SDR39U1 (Epimerase family protein SDR39U1) in Homo sapiens (entries 1 to 217 of 434)

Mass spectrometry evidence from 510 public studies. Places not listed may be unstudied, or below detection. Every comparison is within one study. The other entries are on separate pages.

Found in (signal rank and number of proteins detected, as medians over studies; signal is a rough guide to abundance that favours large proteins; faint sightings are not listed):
• vertebra bone marrow	rank 160 of 5400 (1 study)
• pelvis bone marrow	rank 550 of 5500 (1 study)
• right ventricle myocardium	rank 440 of 2600 (1 study)
• occipital artery	rank 560 of 4200 (1 study)
• temporal artery	rank 600 of 4200 (1 study)
• adrenal medulla	rank 560 of 2400 (1 study)
• skin tumor	rank 950 of 6500 (1 study)
• skull bone marrow	rank 800 of 4300 (1 study)
• skull	rank 960 of 5100 (1 study)
• placenta barrier model	rank 1200 of 7000 (1 study)
• left ventricle myocardium	rank 830 of 2700 (2 studies, 580 to 1100)
• left ventricle	rank 1100 of 5000 (5 studies, 680 to 1900)
• temporal cortex	rank 1200 of 4800 (2 studies, 1100 to 1300)
• right atrial appendage	rank 1100 of 3900 (1 study)
• heart	rank 1100 of 4200 (3 studies, 1000 to 1400)
• right atrium	rank 1300 of 5200 (2 studies)
• pelvis	rank 1400 of 5400 (1 study)
• sperm	rank 1200 of 4000 (7 studies, 700 to 2700)
• sensorimotor cortex	rank 1100 of 3200 (1 study)
• entorhinal cortex	rank 1400 of 4800 (1 study)
• vertebra	rank 1500 of 5700 (1 study)
• retinal pigment epithelium	rank 1700 of 7100 (1 study)
• heart left ventricle	rank 1500 of 5500 (3 studies, 630 to 2000)
• mobilized peripheral blood CD34+ cells	rank 1800 of 8300 (1 study)
• interventricular septum	rank 1500 of 5400 (1 study)
• cerebral cortex	rank 1500 of 5500 (5 studies, 860 to 2800)
• CA1 region of hippocampus	rank 1500 of 5300 (1 study)
• amygdala	rank 850 of 1700 (1 study)
• differentiated neural progenitor cells	rank 1600 of 5900 (1 study)
• left atrium	rank 1500 of 5300 (1 study)
• middle temporal gyrus	rank 1200 of 3200 (1 study)
• prefrontal cortex	rank 2000 of 8500 (1 study)
• medulloblastoma tumor	rank 2100 of 8300 (1 study)
• thoracic aorta	rank 1900 of 6800 (1 study)
• Purkinje cells	rank 1300 of 3400 (1 study)
• substantia nigra	rank 1600 of 4800 (3 studies, 930 to 2100)
• PEO1 cells	rank 1900 of 6300 (1 study)
• olfactory bulb	rank 1300 of 2700 (1 study)
• frontal cortex	rank 1500 of 3700 (5 studies, 1000 to 2400)
• mammary xenograft tumor (Homo sapiens with Mus musculus)	rank 2200 of 8100 (1 study)
• kidney tubulointerstitium	rank 2000 of 6800 (1 study)
• liver spheroids	rank 1900 of 5900 (1 study)
• jejunal enterocytes	rank 2000 of 6200 (1 study)
• brain	rank 1700 of 4500 (4 studies, 1300 to 1800)
• telencephalic organoids	rank 1900 of 5900 (1 study)
• lung microvascular endothelial cells	rank 1700 of 4600 (1 study)
• myocardium	rank 1400 of 2800 (1 study)
• skeletal muscle fibers	rank 1300 of 2400 (3 studies, 640 to 1600)
• iPSC-derived dopaminergic neurons	rank 2400 of 8800 (1 study)
• hepatocyte-like cells	rank 1500 of 3300 (1 study)
• iPSC-derived macrophages	rank 2500 of 9100 (1 study)
• leukemic stem/progenitor cells	rank 2300 of 7800 (1 study)
• jejunal enteroids	rank 2200 of 6700 (1 study)
• medulloblastoma	rank 2300 of 7700 (2 studies, 2000 to 2700)
• temporal lobe	rank 1600 of 3800 (1 study)
• LNCaP cells	rank 2100 of 6100 (6 studies, 1400 to 4900)
• kidney	rank 1700 of 3900 (5 studies, 1200 to 2200)
• patient-derived tumoroids	rank 2200 of 6600 (1 study)
• primary hepatocytes	rank 2000 of 5400 (2 studies, 1800 to 2200)
• hepatocytes	rank 1700 of 3800 (6 studies, 1100 to 1900)
• skeletal muscle	rank 1400 of 2700 (11 studies, middle half 1000 to 1600)
• pancreas	rank 1800 of 4400 (4 studies, 1700 to 4100)
• cerebellum	rank 1700 of 3700 (5 studies, 1200 to 2300)
• proximal tubular epithelial cells	rank 2200 of 6400 (1 study)
• perirhinal cortex	rank 2000 of 4900 (1 study)
• intestinal epithelial cell monolayers	rank 2100 of 5500 (1 study)
• craniopharyngioma	rank 1700 of 3600 (1 study)
• adrenal gland	rank 2300 of 6300 (3 studies, 1100 to 3700)
• high-grade glioma	rank 1700 of 3500 (2 studies, 840 to 2600)
• AML blasts	rank 2200 of 5800 (2 studies, 2000 to 2400)
• soleus muscle	rank 2000 of 4700 (2 studies, 830 to 3100)
• AML cells	rank 2300 of 6000 (3 studies, 2200 to 2900)
• Flp-In T-REx 293 cells	rank 2700 of 8300 (1 study)
• bone marrow plasma cells	rank 2300 of 5900 (1 study)
• glioblastoma	rank 2000 of 4300 (2 studies, 1500 to 2500)
• kidney cortex	rank 2100 of 4600 (2 studies, 1700 to 2400)
• anterior lens capsule	rank 2200 of 5500 (1 study)
• induced hepatocytes	rank 2300 of 5900 (1 study)
• cardiac organoids	rank 2200 of 5200 (2 studies, 1700 to 2700)
• adipocytes	rank 1900 of 3700 (2 studies, 1700 to 2100)
• jejunal mucosa	rank 2500 of 6400 (1 study)
• diffuse intrinsic pontine glioma cells	rank 1900 of 3800 (1 study)
• neurons	rank 2400 of 5800 (1 study)
• SK-N-BE(2) cells	rank 2700 of 7600 (1 study)
• iPSC-derived astrocytes	rank 2600 of 6800 (3 studies, 2200 to 4400)
• hippocampal graft (Homo sapiens with Mus musculus)	rank 2800 of 7600 (1 study)
• PeTa cells	rank 1900 of 3700 (1 study)
• occipital cortex	rank 2000 of 3800 (1 study)
• Ishikawa cells	rank 2600 of 6800 (1 study)
• parietal cortex	rank 2000 of 3700 (1 study)
• tonsil	rank 2300 of 5000 (1 study)
• HEK293T cells (Homo sapiens with Severe acute respiratory syndrome coronavirus 2)	rank 2400 of 5200 (1 study)
• synovial fibroblasts	rank 2500 of 6000 (1 study)
• dentate gyrus	rank 2300 of 4900 (1 study)
• double-positive cells	rank 2500 of 5800 (1 study)
• prostate tumor orthograft (Homo sapiens with Mus musculus)	rank 1800 of 3000 (1 study)
• VM-Cub-1 cells	rank 1600 of 2400 (1 study)
• chronic lymphocytic leukemia cells	rank 2000 of 3600 (2 studies, 1200 to 2800)
• HCT-15 cells	rank 2400 of 5400 (1 study)
• WaGa cells (Homo sapiens with Merkel cell polyomavirus)	rank 2100 of 4200 (1 study)
• kidney tubules	rank 2300 of 5000 (1 study)
• iPSC-derived neuronal cells	rank 2900 of 7600 (1 study)
• iPSC-derived neurons	rank 2800 of 6900 (5 studies, 2300 to 4400)
• SW1710 cells	rank 1700 of 2500 (1 study)
• muscle-tendon tissue	rank 1800 of 3000 (1 study)
• colon	rank 2500 of 5600 (2 studies, 2200 to 2800)
• peripheral blood AML blasts	rank 2500 of 5500 (1 study)
• prostate	rank 2300 of 4700 (2 studies, 1700 to 2900)
• hippocampus	rank 2200 of 4200 (3 studies, 1600 to 2500)
• motor cortex	rank 1900 of 3000 (1 study)
• hepatocyte spheroids	rank 1900 of 3200 (1 study)
• cerebral organoids	rank 2700 of 6500 (6 studies, 2500 to 4300)
• CD34+ hematopoietic stem/progenitor cells	rank 2900 of 7000 (1 study)
• acute myeloid leukemia cells	rank 2300 of 4300 (1 study)
• conventional CD4+ T cells	rank 1900 of 3000 (1 study)
• GP2d cells	rank 2900 of 6700 (1 study)
• BE(2)-C cells	rank 3100 of 7400 (1 study)
• prostate cancer organoids	rank 3000 of 7100 (1 study)
• Tig120 fibroblasts	rank 2100 of 3500 (1 study)
• cervical squamous cell carcinoma cells	rank 2900 of 6300 (1 study)
• endometrium	rank 2300 of 4000 (1 study)
• KM12C cells	rank 3000 of 6800 (1 study)
• differentiated neurons	rank 2000 of 3200 (1 study)
• 22Rv1 cells	rank 2800 of 6000 (2 studies, 2500 to 3100)
• naive T cells	rank 2700 of 5400 (1 study)
• premotor cortex	rank 2200 of 3700 (1 study)
• brainstem	rank 2300 of 4000 (1 study)
• hepatic progenitor cells	rank 2100 of 3400 (1 study)
• bile duct	rank 2500 of 4600 (1 study)
• A549 cells (Homo sapiens with Human adenovirus C serotype 5)	rank 2800 of 5600 (1 study)
• HepG2 cells	rank 3100 of 7000 (16 studies, middle half 2600 to 3400)
• liver	rank 2600 of 4900 (15 studies, middle half 2100 to 3000)
• synovial membrane	rank 3100 of 7000 (1 study)
• monocytes	rank 2100 of 3200 (1 study)
• embryoid bodies	rank 3500 of 9000 (1 study)
• CD3+ T cells	rank 2100 of 3100 (1 study)
• VL-17A cells	rank 2900 of 6100 (1 study)
• PANC-1 cells	rank 3500 of 8400 (1 study)
• testis	rank 2900 of 5700 (1 study)
• brain organoids (Homo sapiens with Oropouche virus)	rank 2800 of 5200 (1 study)
• T cells	rank 2800 of 5400 (1 study)
• bone marrow mesenchymal stromal cells	rank 3000 of 5800 (1 study)
• exocrine pancreas parenchyma	rank 3000 of 5900 (1 study)
• astrocytes (Homo sapiens with Human immunodeficiency virus 1 with Severe acute respiratory syndrome coronavirus 2)	rank 2900 of 5600 (1 study)
• KM12SM cells	rank 3200 of 6700 (1 study)
• pancreatic duct-like organoids	rank 2700 of 5000 (2 studies, 2100 to 3400)
• DKFZ-BT66 cells	rank 3000 of 5700 (1 study)
• VCaP cells	rank 3300 of 7100 (1 study)
• granulosa cells	rank 2300 of 3400 (1 study)
• memory T cells	rank 2900 of 5500 (1 study)
• iPSC-derived midbrain dopaminergic neurons	rank 3200 of 6800 (2 studies, 2400 to 4100)
• TT cells	rank 3600 of 8100 (1 study)
• neural progenitor cells	rank 3000 of 5700 (1 study)
• lung	rank 3700 of 8800 (3 studies, 2900 to 4100)
• ABC-1 cells	rank 2300 of 3300 (1 study)
• organotypic epidermis	rank 3300 of 6700 (1 study)
• peripheral blood leukemia cells	rank 3000 of 5600 (3 studies, 2500 to 3500)
• tumor	rank 3200 of 6200 (1 study)
• HEK293T cells	rank 3300 of 6700 (18 studies, middle half 2800 to 3700)
• induced regulatory T cells	rank 2400 of 3500 (1 study)
• Caco-2 cells	rank 3100 of 6000 (4 studies, 1700 to 4200)
• astrocytes	rank 3000 of 5600 (1 study)
• astrocytes (Homo sapiens with Severe acute respiratory syndrome coronavirus 2)	rank 3000 of 5600 (1 study)
• enteroids	rank 3200 of 6300 (1 study)
• peripheral blood mononuclear cells	rank 3200 of 6100 (4 studies, 2700 to 3500)
• OV231 cells	rank 3500 of 7200 (1 study)
• SUM159PT cells	rank 3500 of 7200 (1 study)
• white matter	rank 2500 of 3600 (3 studies, 1600 to 3200)
• iPSC-derived neural cells	rank 3700 of 8300 (1 study)
• HepAD38 cells	rank 2700 of 4400 (1 study)
• blood platelets	rank 2600 of 4100 (1 study)
• Calu-3 cells (Homo sapiens with Severe acute respiratory syndrome coronavirus 2)	rank 3500 of 7400 (3 studies, 2400 to 4800)
• breast tumor	rank 2900 of 4900 (3 studies, 1600 to 3400)
• T-REx-293 cells	rank 3900 of 8900 (1 study)
• induced neurons	rank 3700 of 7600 (3 studies, 3600 to 3900)
• skin organoid epidermis	rank 3600 of 7100 (1 study)
• Merkel cell carcinoma xenograft tumor (Homo sapiens with Mus musculus)	rank 4500 of 11000 (1 study)
• 293T cells	rank 3800 of 7600 (1 study)
• iPSC-derived microglia	rank 3500 of 6700 (2 studies, 3400 to 3600)
• colorectal cancer organoids	rank 3400 of 6300 (2 studies, 3300 to 3600)
• germinal vesicle oocytes	rank 3400 of 6000 (1 study)
• iPSC-derived cardiac cells	rank 3600 of 6800 (1 study)
• 293T cells (Homo sapiens with Severe acute respiratory syndrome coronavirus 2)	rank 3800 of 7600 (1 study)
• intestinal organoid monolayers (Homo sapiens with microbial community)	rank 3500 of 6300 (1 study)
• cortical organoids	rank 3100 of 4900 (4 studies, 2400 to 3300)
• stem cell-derived cardiomyocyte aggregates	rank 2800 of 4000 (1 study)
• pancreatic islets	rank 3400 of 5800 (2 studies, 2500 to 4300)
• WM239A cells	rank 3800 of 7200 (1 study)
• LGG275 astrocytoma cells	rank 3300 of 5300 (1 study)
• iPS cells	rank 3000 of 4300 (1 study)
• CD4+ T cells	rank 3900 of 7700 (1 study)
• skin	rank 3100 of 4800 (1 study)
• induced pluripotent stem cells	rank 4000 of 7800 (8 studies, middle half 3300 to 5000)
• HT-29 cells	rank 4100 of 8300 (4 studies, 1600 to 6300)
• microglia	rank 3800 of 7200 (1 study)
• iPSC-derived cardiomyocytes	rank 3600 of 6200 (5 studies, 1900 to 4100)
• TEX cells	rank 3700 of 6800 (1 study)
• pancreatic neuroendocrine neoplasm	rank 3800 of 7000 (1 study)
• SW1463 cells	rank 4200 of 8600 (1 study)
• iPSC-derived retinal pigment epithelium	rank 4000 of 7600 (1 study)
• H441 cells	rank 4000 of 7600 (1 study)
• valve interstitial cells	rank 4000 of 7600 (1 study)
• HEK293 Flp-In cells	rank 4200 of 8400 (1 study)
• ovarian tumor	rank 3900 of 7300 (3 studies, 2800 to 4500)
• exocrine pancreas	rank 3500 of 5800 (2 studies, 2700 to 4300)
• prostate cancer cells	rank 4200 of 8400 (2 studies, 3700 to 4700)
• bronchoalveolar lavage fluid	rank 3100 of 4600 (1 study)
• GSC456 glioblastoma stem cells	rank 3900 of 7000 (1 study)
• JJN-3 cells	rank 4200 of 8400 (1 study)
• Calu-3 cells	rank 4000 of 7400 (2 studies, 3300 to 4600)
• AGS cells	rank 3400 of 5300 (3 studies, 3300 to 4900)
• NALM-6 cells	rank 4200 of 8100 (1 study)
• Ewing sarcoma xenograft tumors (Homo sapiens with Mus musculus)	rank 3500 of 5600 (1 study)
• urinary bladder	rank 3200 of 4600 (1 study)
• N/TERT-1 keratinocytes	rank 3900 of 6900 (1 study)
• MV4-11 cells	rank 4100 of 7400 (3 studies, 1900 to 5300)
• Ramos cells	rank 3900 of 6700 (2 studies, 3300 to 4500)